**Glycylpeptide N-tetradecanoyltransferase (NMT1) in Sus scrofa**

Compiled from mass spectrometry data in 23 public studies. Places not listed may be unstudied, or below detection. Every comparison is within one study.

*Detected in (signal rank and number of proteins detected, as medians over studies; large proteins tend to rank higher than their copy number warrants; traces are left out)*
pancreatic ductal organoids: no. 920 of 8300 (1 study)
IPEC-J2 cells: no. 470 of 2000 (1 study)
IPEC-J2 cells (Sus scrofa with Salmonella enterica): no. 550 of 2100 (1 study)
pituitary gland: no. 1100 of 6400 (1 study)
pancreas: no. 1100 of 6500 (2 studies, 1000 to 1300)
lung: no. 1400 of 6100 (1 study)
skeletal muscle: no. 1000 of 3000 (1 study)
fermented sausage (Sus scrofa with Lactococcus lactis): no. 850 of 1900 (1 study)
liver: no. 1600 of 5600 (1 study)
ileum: no. 1300 of 3300 (1 study)
left ventricle: no. 1700 of 5000 (1 study)
anterior pituitary cells: no. 2100 of 6400 (1 study)
duodenum: no. 1600 of 3500 (1 study)
left atrium: no. 1900 of 5200 (1 study)
right atrium: no. 1900 of 5200 (1 study)
heart left ventricle: no. 1600 of 3500 (1 study)
breast: no. 1300 of 2200 (1 study)
cerebral cortex: no. 1900 of 4600 (1 study)
right ventricle: no. 2100 of 5000 (1 study)
longissimus dorsi muscle: no. 2100 of 5100 (1 study)
kidney: no. 1700 of 3300 (1 study)
endometrium: no. 2200 of 5100 (1 study)
peripheral blood mononuclear cells: no. 1600 of 2800 (1 study)
caudate nucleus: no. 2300 of 5100 (1 study)
heart: no. 1600 of 2400 (1 study)
stomach pylorus: no. 1900 of 3000 (1 study)
granulosa cells: no. 2200 of 4300 (1 study)
lung lower lobe: no. 2000 of 3200 (1 study)
proximal colon: no. 2100 of 3500 (1 study)
distal colon: no. 2100 of 3200 (1 study)
lung: no. 2500 of 4600 (1 study)
lung upper lobe: no. 2000 of 2900 (1 study)